**Protein changes between late- and early-pregnancy versions of a bioprinted vascularized human placenta barrier model from primary cells**

Bioprinted 3D placental barrier tissues were assembled from primary human trophoblasts and stromal cells with a vascular component, in two configurations intended to mimic the placenta at late and at early stages of pregnancy. Whole constructs were compared by label-free data-independent mass spectrometry. In vivo, syncytiotrophoblast secretes hormones such as hCG and placental lactogen, while extravillous trophoblast, marked by HLA-G, invades the uterine wall in early pregnancy.

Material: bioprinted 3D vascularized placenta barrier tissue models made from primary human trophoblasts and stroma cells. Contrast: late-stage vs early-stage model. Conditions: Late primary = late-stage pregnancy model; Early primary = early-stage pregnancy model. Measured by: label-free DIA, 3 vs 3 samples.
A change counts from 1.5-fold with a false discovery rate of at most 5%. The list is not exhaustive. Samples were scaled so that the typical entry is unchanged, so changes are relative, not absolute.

Of 6944 proteins tested, 75 were higher and 66 lower in “Late primary” than in “Early primary”.

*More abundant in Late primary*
gene_name	protein_id	protein_name	factor	consistent_replicates	q
CGB1	A6NKQ9	Choriogonadotropin subunit beta variant 1	33x	3/3	0.01
PAPPA2	Q9BXP8	Pappalysin-2	18x	3/3	0.02
ENDOU	P21128	Uridylate-specific endoribonuclease	18x	3/3	0.01
NLRP10	Q86W26	NACHT, LRR and PYD domains-containing protein 10	11x	3/3	0.04
USP43	Q70EL4	Ubiquitin carboxyl-terminal hydrolase 43	8.8x	3/3	0.03
PGAP6	Q9HCN3	Post-GPI attachment to proteins factor 6	6.8x	3/3	0.03
ALAS1	P13196	5-aminolevulinate synthase, non-specific, mitochondrial	6.4x	3/3	0.04
PALM3	A6NDB9	Paralemmin-3	6.4x	3/3	0.03
HSD11B2	P80365	11-beta-hydroxysteroid dehydrogenase type 2	6.2x	3/3	0.03
MMP1	P03956	Interstitial collagenase	6.1x	3/3	0.0009
CGA	P01215	Glycoprotein hormones alpha chain	6x	3/3	0.009
LGALS16	A8MUM7	Galectin-16	5.8x	3/3	0.04
INHA	P05111	Inhibin alpha chain	5.8x	3/3	0.04
TYMS	P04818	Thymidylate synthase	5.1x	3/3	0.008
PAPPA	Q13219	Pappalysin-1	4.6x	3/3	0.02
PSG4	Q00888	Pregnancy-specific beta-1-glycoprotein 4	4.1x	3/3	0.02
CYP1A1	P04798	Cytochrome P450 1A1	4x	3/3	0.03
ATP6V1B1	P15313	V-type proton ATPase subunit B, kidney isoform	3.7x	3/3	0.04
TEX10	Q9NXF1	Testis-expressed protein 10	3.7x	3/3	0.04
DAB2	P98082	Disabled homolog 2	3.6x	3/3	0.01
CKMT1A	P12532	Creatine kinase U-type, mitochondrial	3.3x	3/3	0.01
PSG2	P11465	Pregnancy-specific beta-1-glycoprotein 2	3.2x	3/3	0.02
LYVE1	Q9Y5Y7	Lymphatic vessel endothelial hyaluronic acid receptor 1	3.2x	3/3	0.04
HTRA3	P83110	Serine protease HTRA3	3.1x	3/3	0.03
PEG10	Q86TG7	Retrotransposon-derived protein PEG10	3x	3/3	0.03
SPTLC3	Q9NUV7	Serine palmitoyltransferase 3	3x	3/3	0.05
GK	P32189	Glycerol kinase	2.9x	3/3	0.04
PALD1	Q9ULE6	Paladin	2.9x	3/3	0.03
MAN1A2	O60476	Mannosyl-oligosaccharide 1,2-alpha-mannosidase IB	2.9x	3/3	0.05
ARMCX1	Q9P291	Armadillo repeat-containing X-linked protein 1	2.8x	3/3	0.04
STC1	P52823	Stanniocalcin-1	2.8x	3/3	0.03
SERPINB2	P05120	Plasminogen activator inhibitor 2	2.6x	3/3	0.03
SHANK3	Q9BYB0	SH3 and multiple ankyrin repeat domains protein 3	2.6x	3/3	0.03
FDFT1	P37268	Squalene synthase	2.5x	3/3	0.02
SLC43A2	Q8N370	Large neutral amino acids transporter small subunit 4	2.4x	3/3	0.03
DNAJC16	Q9Y2G8	DnaJ homolog subfamily C member 16	2.4x	3/3	0.04
HSD17B1	P14061	17-beta-hydroxysteroid dehydrogenase type 1	2.3x	3/3	0.04
SQLE	Q14534	Squalene monooxygenase	2.2x	3/3	0.04
IMMT	Q16891	MICOS complex subunit MIC60	2.2x	3/3	0.02
NOS3	P29474	Nitric oxide synthase 3	2.2x	3/3	0.02
STAT2	P52630	Signal transducer and activator of transcription 2	2.2x	3/3	0.03
SLC22A11	Q9NSA0	Solute carrier family 22 member 11	2.1x	3/3	0.03
BPGM	P07738	Bisphosphoglycerate mutase	2.1x	3/3	0.04
H1-0	P07305	Histone H1.0	2x	3/3	0.03
DCN	P07585	Decorin	2x	3/3	0.03
SUPV3L1	Q8IYB8	ATP-dependent RNA helicase SUPV3L1, mitochondrial	2x	3/3	0.04
MGST2	Q99735	Microsomal glutathione S-transferase 2	2x	3/3	0.03
HSPB1	P04792	Heat shock protein beta-1	1.9x	3/3	0.02
HMGCS1	Q01581	Hydroxymethylglutaryl-CoA synthase, cytoplasmic	1.9x	3/3	0.04
CA2	P00918	Carbonic anhydrase 2	1.8x	3/3	0.04
NEU1	Q99519	Sialidase-1	1.8x	3/3	0.05
PLAU	P00749	Urokinase-type plasminogen activator	1.8x	3/3	0.04
FNDC3A	Q9Y2H6	Fibronectin type-III domain-containing protein 3A	1.8x	3/3	0.04
TFRC	P02786	Transferrin receptor protein 1	1.7x	3/3	0.02
PGAM5	Q96HS1	Serine/threonine-protein phosphatase PGAM5, mitochondrial	1.7x	3/3	0.05
SCAMP3	O14828	Secretory carrier-associated membrane protein 3	1.7x	3/3	0.04
ASAH1	Q13510	Acid ceramidase	1.7x	3/3	0.05
SLC9A1	P19634	Sodium/hydrogen exchanger 1	1.7x	3/3	0.04
SLC25A11	Q02978	Mitochondrial 2-oxoglutarate/malate carrier protein	1.7x	3/3	0.03
DYSF	O75923	Dysferlin	1.6x	3/3	0.02
CD46	P15529	Membrane cofactor protein	1.6x	3/3	0.04
ACSL4	O60488	Long-chain-fatty-acid--CoA ligase 4	1.6x	3/3	0.03
RANBP2	P49792	E3 SUMO-protein ligase RanBP2	1.6x	3/3	0.04
ATP6V0D1	P61421	V-type proton ATPase subunit d 1	1.5x	3/3	0.04

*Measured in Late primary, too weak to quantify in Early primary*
symbol	protein_id	protein_name	replicates_detected
CSH1	P0DML2	Chorionic somatomammotropin hormone 1	3/3
PSG3	Q16557	Pregnancy-specific beta-1-glycoprotein 3	3/3
ALOX5AP	P20292	Arachidonate 5-lipoxygenase-activating protein	3/3
ADAM12	O43184	Disintegrin and metalloproteinase domain-containing protein 12	3/3
MUC15	Q8N387	Mucin-15	3/3
FYB1	O15117	FYN-binding protein 1	3/3
PPFIA3	O75145	Liprin-alpha-3	3/3
TEAD1	P28347	Transcriptional enhancer factor TEF-1	3/3
GSE1	Q14687	Genetic suppressor element 1	3/3
RNF121	Q9H920	E3 ubiquitin ligase RNF121	3/3
FBXL4	Q9UKA2	F-box/LRR-repeat protein 4	3/3

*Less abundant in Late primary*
gene	accession	protein_name	factor	consistent_replicates	q
WEE1	P30291	Wee1-like protein kinase	91x	3/3	0.005
CSNK1G1	Q9HCP0	Casein kinase I isoform gamma-1	9.8x	3/3	0.02
FUT11	Q495W5	GDP-fucose protein O-fucosyltransferase 4	8.6x	3/3	0.03
SF3B6	Q9Y3B4	Splicing factor 3B subunit 6	7.3x	3/3	0.02
OAS1	P00973	2'-5'-oligoadenylate synthase 1	6.7x	3/3	0.02
CHMP4A	Q9BY43	Charged multivesicular body protein 4a	6.1x	3/3	0.05
RRAD	P55042	GTP-binding protein RAD	6x	3/3	0.03
GIMAP6	Q6P9H5	GTPase IMAP family member 6	5.9x	3/3	0.04
FOXO4	P98177	Forkhead box protein O4	5.5x	3/3	0.02
EXTL3	O43909	Exostosin-like 3	4.9x	3/3	0.04
DGLUCY	Q7Z3D6	D-glutamate cyclase, mitochondrial	4.4x	3/3	0.01
NOCT	Q9UK39	Nocturnin	4.1x	3/3	0.05
SERPINE1	P05121	Plasminogen activator inhibitor 1	3.7x	3/3	0.02
TOP2A	P11388	DNA topoisomerase 2-alpha	3.6x	3/3	0.009
LSR	Q86X29	Lipolysis-stimulated lipoprotein receptor	3.6x	3/3	0.03
TAGLN	Q01995	Transgelin	3.5x	3/3	0.02
TXN2	Q99757	Thioredoxin, mitochondrial	3.4x	3/3	0.05
ALDOA	P04075	Fructose-bisphosphate aldolase A	3x	3/3	0.005
GLIPR2	Q9H4G4	Golgi-associated plant pathogenesis-related protein 1	2.8x	3/3	0.04
LCP1	P13796	Plastin-2	2.8x	3/3	0.005
ASNS	P08243	Asparagine synthetase [glutamine-hydrolyzing]	2.8x	3/3	0.03
ANXA8L1	Q5VT79	Annexin A8-like protein 1	2.8x	3/3	0.05
PTX3	P26022	Pentraxin-related protein PTX3	2.7x	3/3	0.03
F3	P13726	Tissue factor	2.7x	3/3	0.04
EPCAM	P16422	Epithelial cell adhesion molecule	2.6x	3/3	0.03
HLA-G	P17693	HLA class I histocompatibility antigen, alpha chain G	2.6x	3/3	0.02
NELFE	P18615	Negative elongation factor E	2.6x	3/3	0.04
NDRG1	Q92597	Protein NDRG1	2.6x	3/3	0.008
PSMB2	P49721	Proteasome subunit beta type-2	2.5x	3/3	0.03
ALDH1A3	P47895	Retinaldehyde dehydrogenase 3	2.4x	3/3	0.04
NCAPD2	Q15021	Condensin complex subunit 1	2.4x	3/3	0.04
AHNAK	Q09666	Neuroblast differentiation-associated protein AHNAK	2.4x	3/3	0.005
PNKP	Q96T60	Bifunctional polynucleotide phosphatase/kinase	2.4x	3/3	0.03
APOE	P02649	Apolipoprotein E	2.2x	3/3	0.03
PSAT1	Q9Y617	Phosphoserine aminotransferase	2.1x	3/3	0.007
DAAM1	Q9Y4D1	Disheveled-associated activator of morphogenesis 1	2.1x	3/3	0.04
STX18	Q9P2W9	Syntaxin-18	2.1x	3/3	0.02
DNAJB1	P25685	DnaJ homolog subfamily B member 1	2x	3/3	0.03
EGFR	P00533	Epidermal growth factor receptor	1.9x	3/3	0.03
PHGDH	O43175	D-3-phosphoglycerate dehydrogenase	1.9x	3/3	0.009
CTH	P32929	Cystathionine gamma-lyase	1.8x	3/3	0.02
SLC2A3	P11169	Solute carrier family 2, facilitated glucose transporter member 3	1.8x	3/3	0.02
PALLD	Q8WX93	Palladin	1.8x	3/3	0.04
PGAM1	P18669	Phosphoglycerate mutase 1	1.8x	3/3	0.02
THBS1	P07996	Thrombospondin-1	1.8x	3/3	0.03
CZIB	Q9NWV4	CXXC motif containing zinc binding protein	1.8x	3/3	0.04
FLNC	Q14315	Filamin-C	1.8x	3/3	0.009
BCAT1	P54687	Branched-chain-amino-acid aminotransferase, cytosolic	1.8x	3/3	0.02
CKB	P12277	Creatine kinase B-type	1.7x	3/3	0.03
PDCD4	Q53EL6	Programmed cell death protein 4	1.7x	3/3	0.02
C3	P01024	Complement C3	1.7x	3/3	0.04
SERPINB5	P36952	Serpin B5	1.7x	3/3	0.03
ANP32B	Q92688	Acidic leucine-rich nuclear phosphoprotein 32 family member B	1.7x	3/3	0.04
PSMA7	O14818	Proteasome subunit alpha type-7	1.7x	3/3	0.05
DEK	P35659	Protein DEK	1.7x	3/3	0.03
TGM2	P21980	Protein-glutamine gamma-glutamyltransferase 2	1.7x	3/3	0.03
HK2	P52789	Hexokinase-2	1.6x	3/3	0.02
FLNB	O75369	Filamin-B	1.6x	3/3	0.03
ADD1	P35611	Alpha-adducin	1.6x	3/3	0.04
LDHA	P00338	L-lactate dehydrogenase A chain	1.6x	3/3	0.05
ANXA3	P12429	Annexin A3	1.6x	3/3	0.03
CDCP1	Q9H5V8	CUB domain-containing protein 1	1.6x	3/3	0.04
SPTAN1	Q13813	Spectrin alpha chain, non-erythrocytic 1	1.5x	3/3	0.03
TPI1	P60174	Triosephosphate isomerase	1.5x	3/3	0.02
GPI	P06744	Glucose-6-phosphate isomerase	1.5x	3/3	0.02
CAPN2	P17655	Calpain-2 catalytic subunit	1.5x	3/3	0.03

The late-stage model is richer in syncytiotrophoblast secretory products: hCG beta and alpha chains, placental lactogen (CSH1), pregnancy-specific glycoproteins, pappalysins, inhibin alpha and 11-beta-hydroxysteroid dehydrogenase type 2. The higher hCG runs counter to pregnancy itself, where hCG peaks in the first trimester and then falls. The early-stage model has more HLA-G, PAI-1, tissue factor, NDRG1 and glycolytic enzymes such as LDHA, ALDOA and PGAM1, in keeping with an extravillous and lower-oxygen character. Because the two configurations were designed and cultured as separate models, the differences reflect the whole model design rather than gestational age alone.